# Os01g0618100, Os01g0618100 protein, Oryza sativa

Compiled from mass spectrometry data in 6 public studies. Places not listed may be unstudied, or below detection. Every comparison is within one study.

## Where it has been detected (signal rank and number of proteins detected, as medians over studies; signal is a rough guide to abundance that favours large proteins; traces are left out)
- leaf: #710 of 7700 (4 studies, 480 to 860)
- seed: #1100 of 6000 (1 study)
- cultured cells: #840 of 1900 (1 study)
- seedling: #1300 of 4200 (1 study)

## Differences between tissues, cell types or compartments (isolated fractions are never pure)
- Oryza sativa | seed vs leaf | 1.7x lower (n=3)